Title: srrt-1 Serrate RNA effector molecule homolog in Caenorhabditis elegans [Q966L5]

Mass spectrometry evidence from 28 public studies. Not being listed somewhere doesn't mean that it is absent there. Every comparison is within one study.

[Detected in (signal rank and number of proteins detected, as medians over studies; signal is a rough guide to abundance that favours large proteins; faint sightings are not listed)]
- young adult; rank 580 of 5200 (2 studies, 520 to 650)
- gonad; rank 590 of 2500 (1 study)
- whole animal; rank 970 of 4700 (4 studies, 890 to 1300)
- dauer larva; rank 870 of 3100 (1 study)
- larva; rank 930 of 3300 (1 study)
- whole organism; rank 1100 of 3800 (7 studies, 450 to 1300)
- whole body; rank 1300 of 5100 (7 studies, 690 to 2400)
- embryo; rank 810 of 1900 (1 study)
- L4 larva; rank 1300 of 3800 (2 studies, 1200 to 1500)
- adult worm; rank 950 of 1900 (1 study)
- whole worm; rank 980 of 1400 (1 study)
- gravid adult; rank 1800 of 3400 (1 study)

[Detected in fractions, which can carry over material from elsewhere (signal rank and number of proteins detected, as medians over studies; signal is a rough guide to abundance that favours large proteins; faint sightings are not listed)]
- whole-animal lysate, insoluble fraction; rank 650 of 2700 (1 study)
- whole-animal lysate, soluble fraction; rank 870 of 4000 (1 study)
- L4 larva, mitochondria; rank 1400 of 5900 (1 study)

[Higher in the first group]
- insoluble protein aggregates from Caenorhabditis elegans; day 6 vs day 0, wild type: 1.6-fold (n=3)
- whole 4-day-old adult Caenorhabditis elegans EG1285 unc-47p::GFP GABAergic reporter worms; 200 µg/mL silica nanoparticles vs water mock control: 1.9-fold (n=6)

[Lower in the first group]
- insoluble fraction of lysate from non-synchronized hsp-17 deletion Caenorhabditis elegans heated at 37 °C; added Hsp16.2 vs no added chaperone: 2.5-fold (n=4)

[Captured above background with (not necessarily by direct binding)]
- anti-GFP pull-downs from RNase-treated embryo extracts of C. elegans expressing SUT-1::GFP; SUT-1::GFP pull-down vs control beads, RNase-treated extract: quantified only in SUT-1 GFP IP (n=3)
- oligo(dT) pull-downs from young adult wild-type Caenorhabditis elegans worms; UV-crosslinked vs non-crosslinked oligo(dT) capture, wild type: 28-fold (n=2)
- oligo(dT) pull-downs from young adult vhl-1(ok161) mutant Caenorhabditis elegans worms; UV-crosslinked vs non-crosslinked oligo(dT) capture, vhl-1(ok161) mutant: 12-fold (n=2)

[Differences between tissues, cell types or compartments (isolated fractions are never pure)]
- Caenorhabditis elegans; gonad vs intestine, single-worm tissue: 18-fold higher (n=6)
- Caenorhabditis elegans; gonad vs intestine, tissue pooled from five worms: 3.2-fold higher (n=4)
- Caenorhabditis elegans; gonad vs intestine: 7.4-fold higher (n=3)